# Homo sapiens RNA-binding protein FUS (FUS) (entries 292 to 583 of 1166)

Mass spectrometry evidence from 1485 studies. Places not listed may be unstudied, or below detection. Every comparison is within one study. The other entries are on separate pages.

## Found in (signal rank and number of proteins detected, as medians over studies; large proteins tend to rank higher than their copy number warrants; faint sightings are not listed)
- SW480 cells	rank 480 of 6500 (9 studies, middle half 270 to 600)
- U251 cells	rank 440 of 5400 (3 studies, 180 to 1500)
- HCC827 cells	rank 400 of 4500 (2 studies, 380 to 430)
- WM-266-4 cells	rank 300 of 2500 (1 study)
- C1R cells	rank 290 of 2200 (1 study)
- chronic lymphocytic leukemia cells	rank 380 of 3800 (3 studies, 110 to 510)
- ES-2 cells	rank 420 of 4800 (1 study)
- midbrain organoids	rank 400 of 4400 (2 studies, 280 to 530)
- NB4 cells	rank 430 of 4900 (2 studies, 260 to 600)
- HLE-B3 cells	rank 420 of 4600 (1 study)
- proximal tubular epithelial cells	rank 490 of 6400 (1 study)
- iPSC-derived neural stem cells	rank 240 of 1500 (1 study)
- HepAD38 cells	rank 410 of 4400 (1 study)
- cancer-associated fibroblasts	rank 500 of 6700 (2 studies, 140 to 870)
- KG-1 cells	rank 480 of 6000 (1 study)
- thymus	rank 340 of 3100 (1 study)
- MKN cells	rank 290 of 2200 (1 study)
- pericytes (Homo sapiens with Human immunodeficiency virus 1 with Severe acute respiratory syndrome coronavirus 2)	rank 500 of 6500 (1 study)
- CD4+CCR6+ T cells	rank 440 of 5000 (1 study)
- SEM cells	rank 560 of 8100 (1 study)
- iPSC-derived neural stem cells (Homo sapiens with Dengue virus)	rank 240 of 1500 (1 study)
- WM239A cells	rank 530 of 7200 (1 study)
- colon goblet cells	rank 520 of 6800 (1 study)
- SK-OV-3 cells	rank 390 of 3900 (5 studies, 140 to 1200)
- cardiac organoids	rank 460 of 5200 (2 studies, 330 to 580)
- HL-60 cells	rank 430 of 4600 (6 studies, 320 to 760)
- MCF10A cells	rank 360 of 3300 (10 studies, middle half 320 to 440)
- adipose-derived stem cells	rank 350 of 3100 (1 study)
- CD8+ T cell clones	rank 340 of 2800 (1 study)
- iPSC-derived skeletal muscle cells	rank 220 of 1200 (1 study)
- OMM2.5 cells	rank 370 of 3400 (1 study)
- 1BR3-hTERT cells	rank 550 of 7400 (1 study)
- MEG-01 cells	rank 550 of 7300 (2 studies, 420 to 680)
- naive B cells	rank 370 of 3300 (2 studies, 70 to 680)
- SKM-1 cells	rank 500 of 6000 (1 study)
- NCI-H838 cells	rank 360 of 3100 (1 study)
- SCC61 cells	rank 380 of 3300 (1 study)
- conventional CD4+ T cells	rank 360 of 3000 (1 study)
- WPMY-1 cells	rank 360 of 3100 (1 study)
- H9 embryonic stem cells	rank 440 of 4600 (1 study)
- cartilage chondrocytes	rank 360 of 3100 (1 study)
- T47D cells	rank 400 of 3800 (7 studies, 130 to 980)
- C-33 A cells	rank 240 of 1400 (1 study)
- SW480 and SW620 cells	rank 400 of 3700 (1 study)
- HK-2 cells	rank 450 of 4600 (2 studies, 170 to 730)
- 451Lu cells	rank 420 of 4000 (1 study)
- epithelial cells	rank 360 of 2900 (1 study)
- iPS cells	rank 380 of 3400 (5 studies, 330 to 510)
- prostate cancer cells	rank 450 of 4500 (4 studies, 200 to 840)
- HUVEC	rank 520 of 6000 (7 studies, 370 to 840)
- spleen	rank 380 of 3200 (1 study)
- aortic smooth muscle cells	rank 490 of 5300 (1 study)
- DAOY cells	rank 520 of 5900 (2 studies, 410 to 630)
- AMO-1 cells	rank 420 of 3900 (2 studies, 120 to 730)
- A-498 cells	rank 490 of 5300 (2 studies, 280 to 700)
- SW1463 cells	rank 630 of 8600 (1 study)
- Huh7 cells (Homo sapiens with Dengue virus)	rank 290 of 1800 (1 study)
- RH36 cells	rank 450 of 4300 (1 study)
- triple-negative breast cancer cells	rank 330 of 2300 (1 study)
- A549 cells (Homo sapiens with Severe acute respiratory syndrome coronavirus 2)	rank 440 of 4100 (4 studies, 210 to 1900)
- stem cell-derived cerebral organoids	rank 520 of 5600 (1 study)
- bone marrow	rank 430 of 3800 (2 studies, 140 to 720)
- Huh7 cells (Homo sapiens with Zika virus)	rank 300 of 1800 (1 study)
- D283 Med cells	rank 680 of 9600 (1 study)
- metastatic pancreatic ductal adenocarcinoma tumor	rank 590 of 7000 (1 study)
- Ramos cells	rank 470 of 4500 (5 studies, 190 to 660)
- N/TERT-1 keratinocytes	rank 580 of 6900 (1 study)
- Patu-T cells	rank 370 of 2800 (1 study)
- PSN1 cells	rank 660 of 8900 (1 study)
- cardiac microtissue	rank 410 of 3300 (1 study)
- Purkinje cells	rank 420 of 3400 (1 study)
- Calu-3 cells	rank 620 of 7400 (2 studies, 320 to 920)
- CHLA-266 cells	rank 380 of 2700 (1 study)
- lung adenocarcinoma cells	rank 540 of 5600 (3 studies, 330 to 600)
- PL-21 cells	rank 550 of 5700 (1 study)
- LM3 cells	rank 530 of 5300 (1 study)
- Kasumi-1 cells	rank 490 of 4500 (3 studies, 440 to 540)
- iPSC-derived endothelial cells	rank 600 of 6700 (1 study)
- LNCaP cells	rank 510 of 5000 (8 studies, middle half 490 to 630)
- JeKo-1 cells	rank 540 of 5500 (1 study)
- LN-229 cells	rank 390 of 2900 (1 study)
- glioblastoma stem cells	rank 400 of 2900 (2 studies, 350 to 440)
- SUIT-2 cells	rank 350 of 2300 (2 studies, 280 to 430)
- lentoid bodies	rank 690 of 8700 (1 study)
- Hs 578T cells	rank 560 of 5600 (2 studies, 520 to 590)
- U937 cells	rank 540 of 5400 (6 studies, 200 to 660)
- blood outgrowth endothelial cells	rank 680 of 8300 (1 study)
- HFF-1 cells (Homo sapiens with Human betaherpesvirus 5)	rank 530 of 5100 (1 study)
- epidermis of skin equivalent	rank 450 of 3700 (1 study)
- A549 cells (Homo sapiens with Human adenovirus C serotype 5)	rank 560 of 5600 (1 study)
- DLD-1 cells	rank 460 of 3800 (9 studies, middle half 390 to 470)
- HEK293T cells (Homo sapiens with Severe acute respiratory syndrome coronavirus 2)	rank 540 of 5200 (1 study)
- MRC-5 cells	rank 440 of 3500 (1 study)
- lymph node	rank 340 of 2000 (1 study)
- 143B cells	rank 500 of 4500 (1 study)
- BPH1 cells	rank 300 of 1600 (1 study)
- OSU-CLL cells	rank 220 of 840 (1 study)
- HFF-1 cells	rank 520 of 4700 (4 studies, 350 to 760)
- pancreatic stellate cells	rank 390 of 2600 (2 studies, 290 to 490)
- KURAMOCHI cells	rank 540 of 5100 (1 study)
- brainstem organoids	rank 420 of 3000 (1 study)
- SK-MEL-28 cells	rank 630 of 7000 (2 studies, 470 to 800)
- SiHa cells	rank 290 of 1400 (1 study)
- HT-29 cells	rank 640 of 7100 (6 studies, 190 to 2900)
- SNU-C5 cells	rank 680 of 8000 (1 study)
- NUGC cells	rank 360 of 2200 (1 study)
- MM.1S cells	rank 560 of 5400 (7 studies, 270 to 1700)
- SNU-C5 cells (Homo sapiens with Escherichia coli)	rank 730 of 9100 (1 study)
- KBM-7 cells	rank 670 of 7500 (1 study)
- cardiac endothelial cells	rank 710 of 8400 (1 study)
- regulatory T cells	rank 430 of 3100 (1 study)
- pancreatic ductal adenocarcinoma cells	rank 290 of 1400 (1 study)
- A431 cells	rank 610 of 6200 (4 studies, 300 to 790)
- glomeruli	rank 480 of 3800 (2 studies, 410 to 550)
- BJ-5ta cells	rank 630 of 6400 (1 study)
- GP2d cells	rank 620 of 6200 (1 study)
- GSC456 glioblastoma stem cells	rank 660 of 7000 (1 study)
- OVSAHO cells	rank 560 of 5000 (1 study)
- iPSC-derived astrocytes	rank 650 of 6800 (3 studies, 470 to 720)
- iPSC-derived dopaminergic neurons	rank 740 of 8800 (1 study)
- MCF7-TR cells	rank 280 of 1300 (1 study)
- bone marrow-derived mesenchymal stromal cells	rank 200 of 650 (1 study)
- SF188 cells	rank 420 of 2800 (1 study)
- glioblastoma tumor	rank 450 of 3100 (1 study)
- astrocytes (Homo sapiens with Severe acute respiratory syndrome coronavirus 2)	rank 610 of 5600 (1 study)
- ME-1 cells	rank 620 of 5800 (1 study)
- VCaP cells	rank 640 of 6300 (2 studies, 590 to 700)
- NCI-H1568 cells	rank 690 of 7200 (1 study)
- head and neck squamous cell carcinoma tumor	rank 780 of 9200 (1 study)
- dentate gyrus	rank 570 of 4900 (1 study)
- CD8+ T cells	rank 400 of 2400 (4 studies, 83 to 500)
- mature monocyte-derived dendritic cells (Homo sapiens with human herpesvirus 2)	rank 510 of 3800 (1 study)
- colon cancer cells	rank 650 of 6100 (1 study)
- hTERT RPE-1 cells	rank 700 of 7100 (3 studies, 410 to 910)
- BEAS-2B cells	rank 420 of 2500 (3 studies, 270 to 790)
- RPTEC/TERT1 cells	rank 490 of 3300 (2 studies, 450 to 520)
- RMG-1 cells	rank 430 of 2500 (1 study)
- ovary	rank 510 of 3600 (2 studies, 220 to 790)
- tonsil	rank 510 of 3600 (2 studies, 450 to 570)
- H292 cells	rank 350 of 1700 (1 study)
- OE33 cells	rank 580 of 4600 (2 studies, 210 to 950)
- anterior lens capsule	rank 640 of 5500 (1 study)
- fibroblasts	rank 650 of 5700 (6 studies, 120 to 1300)
- intestine	rank 400 of 2200 (1 study)
- H226 cells	rank 490 of 3100 (1 study)
- 786-O cells	rank 380 of 1900 (2 studies, 280 to 480)
- Hs 766T cells	rank 430 of 2400 (2 studies, 400 to 450)
- monocyte-derived mature dendritic cells (Homo sapiens with Human alphaherpesvirus 2)	rank 540 of 3900 (1 study)
- retinal pigment epithelium	rank 740 of 7100 (1 study)
- Caco-2 cells	rank 590 of 4500 (7 studies, 290 to 2300)
- Caki-1 cells	rank 410 of 2200 (3 studies, 230 to 550)
- KMS-34 cells	rank 600 of 4700 (1 study)
- CD3+ T cells	rank 490 of 3100 (1 study)
- epidermal keratinocytes	rank 480 of 2900 (3 studies, 460 to 540)
- embryoid bodies	rank 750 of 7200 (1 study)
- ovarian carcinoma	rank 590 of 4400 (1 study)
- RCC4 cells	rank 710 of 6300 (1 study)
- MAST109 cells	rank 830 of 8700 (1 study)
- low-grade serous ovarian carcinoma cell lines	rank 660 of 5500 (1 study)
- HFF-1 cells (Homo sapiens with Monkeypox virus)	rank 490 of 3000 (1 study)
- breast tumor	rank 550 of 3700 (8 studies, middle half 410 to 900)
- monocyte-derived mature dendritic cells (Homo sapiens with Human alphaherpesvirus 1)	rank 570 of 3900 (1 study)
- MOLT-4 cells	rank 680 of 5600 (2 studies, 460 to 900)
- T24 cells	rank 600 of 4400 (4 studies, 89 to 800)
- skin fibroblasts	rank 580 of 4100 (9 studies, middle half 520 to 820)
- cytotrophoblast progenitor cells	rank 490 of 2900 (1 study)
- bone marrow mesenchymal progenitor cells	rank 540 of 3500 (1 study)
- enteroids	rank 730 of 6300 (1 study)
- iPSC-derived astrocytes (Homo sapiens with JC polyomavirus)	rank 800 of 7600 (1 study)
- ABC-1 cells	rank 530 of 3300 (1 study)
- motor cortex	rank 510 of 3000 (1 study)
- colorectal adenoma	rank 660 of 5200 (2 studies, 220 to 1100)
- HCC1937 cells	rank 590 of 4100 (1 study)
- HSMM-C3 cells	rank 600 of 4100 (1 study)
- Caki-2 cells	rank 430 of 2100 (2 studies, 420 to 430)
- cortical organoids	rank 600 of 4100 (4 studies, 190 to 1100)
- SQ20B cells	rank 530 of 3200 (1 study)
- skin tumor	rank 760 of 6500 (1 study)
- lung tumor	rank 660 of 4700 (5 studies, 630 to 1800)
- monocyte-derived mature dendritic cells	rank 590 of 3900 (1 study)
- testicular peritubular cells	rank 480 of 2600 (2 studies, 360 to 610)
- Calu-3 cells (Homo sapiens with Severe acute respiratory syndrome coronavirus 2)	rank 820 of 7400 (4 studies, 320 to 2000)
- monocytes	rank 520 of 2900 (4 studies, 120 to 1100)
- LNCaP-abl cells	rank 420 of 1900 (1 study)
- LM2 cells	rank 820 of 7400 (1 study)
- CFPAC-1 cells	rank 450 of 2200 (2 studies, 400 to 500)
- Caco-2 cells (Homo sapiens with Severe acute respiratory syndrome coronavirus 2)	rank 690 of 5100 (4 studies, 390 to 1300)
- dermal fibroblasts	rank 710 of 5300 (10 studies, middle half 520 to 1200)
- high-grade glioma	rank 570 of 3500 (2 studies, 300 to 850)
- U1 cells (Homo sapiens with Human immunodeficiency virus 1)	rank 790 of 6400 (1 study)
- honeycomb cyst airway	rank 590 of 3500 (1 study)
- H4 cells	rank 710 of 5100 (1 study)
- BT-549 cells	rank 770 of 5900 (4 studies, 300 to 1200)
- hepatic stellate cells	rank 800 of 6400 (1 study)
- endothelial colony forming cells	rank 910 of 8300 (1 study)
- UM-UC-3 cells	rank 650 of 4100 (2 studies, 260 to 1000)
- BxPC-3 cells	rank 580 of 3300 (3 studies, 250 to 590)
- dermal lymphatic endothelial cells	rank 690 of 4600 (1 study)
- prostate tumor xenograft	rank 400 of 1500 (1 study)
- aortic endothelial cells	rank 800 of 6100 (2 studies, 530 to 1100)
- naive pluripotent stem cells	rank 670 of 4300 (1 study)
- A673 cells	rank 790 of 5900 (2 studies, 460 to 1100)
- Mast97 cells	rank 960 of 8700 (1 study)
- HPAC cells	rank 510 of 2400 (3 studies, 370 to 1200)
- astrocytes	rank 650 of 4000 (3 studies, 350 to 830)
- intracellular in epithelial cells (Pseudomonas aeruginosa with Homo sapiens)	rank 680 of 4200 (1 study)
- naive T cells	rank 760 of 5400 (1 study)
- GAMG cells	rank 870 of 7000 (2 studies, 710 to 1000)
- monocyte-derived macrophages	rank 790 of 5700 (7 studies, 540 to 1400)
- melanoma	rank 900 of 7300 (3 studies, 620 to 2000)
- HPAF-II cells	rank 650 of 3800 (2 studies, 350 to 950)
- tumor	rank 830 of 6200 (1 study)
- pancreatic tumor epithelium	rank 600 of 3200 (1 study)
- iPSC-derived retinal pigment epithelium	rank 920 of 7600 (1 study)
- olfactory neuroepithelial cells	rank 570 of 2900 (1 study)
- bone marrow leukemic blasts	rank 500 of 2200 (1 study)
- mature monocyte-derived dendritic cells	rank 660 of 3800 (1 study)
- embryo	rank 370 of 1200 (1 study)
- AsPC-1 cells	rank 680 of 4000 (3 studies, 340 to 1200)
- differentiated neural progenitor cells	rank 830 of 5900 (1 study)
- MO3.13 cells	rank 460 of 1800 (4 studies, 65 to 1200)
- gingival epithelial cells	rank 360 of 1100 (1 study)
- Huh7 cells (Homo sapiens with Poliovirus)	rank 460 of 1800 (1 study)
- NCI-H292 cells	rank 490 of 2000 (1 study)
- SW1990 cells	rank 910 of 7000 (1 study)
- A549-hACE2 cells (Homo sapiens with Severe acute respiratory syndrome coronavirus 2)	rank 890 of 6700 (1 study)
- Hep3B2.1-7 cells	rank 890 of 6600 (1 study)
- craniopharyngioma	rank 660 of 3600 (1 study)
- lung	rank 640 of 3400 (7 studies, 240 to 1200)
- HPNE cells	rank 780 of 4900 (1 study)
- cervical squamous cell carcinoma cells	rank 880 of 6300 (1 study)
- HMC3 cells	rank 1000 of 8100 (2 studies, 92 to 1900)
- memory T cells	rank 830 of 5500 (1 study)
- NIH:OVCAR-3 cells	rank 780 of 4900 (1 study)
- coronary artery endothelial cells	rank 700 of 3900 (2 studies, 570 to 830)
- pancreatic islets	rank 760 of 4700 (3 studies, 760 to 1200)
- pericytes	rank 900 of 6500 (1 study)
- A549-hACE2 cells	rank 910 of 6700 (1 study)
- osteosarcoma cells	rank 940 of 7100 (1 study)
- iPSC-derived cardiac cells	rank 930 of 6800 (1 study)
- induced regulatory T cells	rank 660 of 3500 (1 study)
- synovial fibroblasts	rank 720 of 4100 (2 studies, 300 to 1100)
- MDA-MB-415 cells	rank 720 of 4000 (1 study)
- UPMM3 cells	rank 640 of 3200 (1 study)
- microglia	rank 970 of 7200 (1 study)
- fibroblasts (Homo sapiens with Human betaherpesvirus 5)	rank 940 of 6900 (1 study)
- pancreatic cancer cells	rank 910 of 6300 (3 studies, 410 to 1100)
- monocyte-derived dendritic cells	rank 530 of 2100 (1 study)
- tumor-associated macrophages	rank 780 of 4700 (2 studies, 230 to 1300)
- mature monocyte-derived dendritic cells (Homo sapiens with human herpesvirus 1)	rank 700 of 3800 (1 study)
- colorectal tumor	rank 740 of 4000 (5 studies, 250 to 1500)
- CaOV3 cells	rank 830 of 5000 (1 study)
- dental pulp	rank 350 of 870 (1 study)
- CD4+ CAR-T cells	rank 840 of 5100 (1 study)
- cerebellum	rank 720 of 3700 (5 studies, 650 to 1400)
- glioblastoma cells	rank 710 of 3600 (7 studies, 380 to 1800)
- iPSC-derived midbrain dopaminergic neurons	rank 980 of 6800 (2 studies, 940 to 1000)
- RPE1 cells	rank 660 of 3000 (5 studies, 350 to 2100)
- LS1034 cells	rank 1100 of 7900 (1 study)
- NB1 cells	rank 1100 of 8300 (2 studies, 400 to 1800)
- KGN cells	rank 760 of 4100 (3 studies, 300 to 830)
- OKF6/TERT1 cells	rank 780 of 4100 (1 study)
- colon organoids	rank 710 of 3300 (3 studies, 88 to 810)
- stem cell-derived islets	rank 840 of 4700 (1 study)
- retina	rank 790 of 4100 (2 studies, 580 to 1000)
- prostate	rank 620 of 2500 (4 studies, 460 to 840)
- circulating osteoprogenitor cells	rank 670 of 2900 (1 study)
- KCNR cells	rank 1200 of 8700 (1 study)
- RC-K8 cells	rank 1100 of 7800 (1 study)
- endothelial cells	rank 650 of 2700 (2 studies, 440 to 870)
- fibroblastic foci	rank 660 of 2700 (1 study)
- iPSC-derived neuronal cells	rank 1100 of 7600 (1 study)
- NCM460 cells	rank 470 of 1300 (1 study)
- MD55A3 cells	rank 1100 of 7700 (1 study)
- H4 neuroglioma cells	rank 760 of 3500 (1 study)
- HCA2 fibroblasts	rank 570 of 2000 (1 study)
- coronary artery smooth muscle cells	rank 820 of 4000 (1 study)
- A549-ACE2 cells (Homo sapiens with Severe acute respiratory syndrome coronavirus 2)	rank 980 of 5700 (3 studies, 320 to 1500)
- menstrual blood-derived mesenchymal stem cells	rank 470 of 1300 (1 study)
- colon	rank 860 of 4300 (7 studies, 540 to 1500)
- mesenchymal stem cells	rank 910 of 4800 (4 studies, 530 to 1400)
- bile duct	rank 690 of 2800 (2 studies, 450 to 930)
- MNT-1 cells	rank 1000 of 5800 (2 studies, 270 to 1700)
- rectal cancer	rank 830 of 4000 (1 study)
- Panc 10.05 cells	rank 970 of 5500 (1 study)
- SaOS-2 cells	rank 970 of 5400 (2 studies, 900 to 1000)
- OE19 cells	rank 750 of 3200 (1 study)
- lung airway cells	rank 510 of 1500 (1 study)
- stem cell-derived cardiomyocyte aggregates	rank 840 of 4000 (1 study)
- HFE145 cells	rank 650 of 2400 (1 study)
- breast	rank 870 of 4200 (4 studies, 630 to 1200)
- epidermis	rank 660 of 2400 (2 studies, 220 to 1100)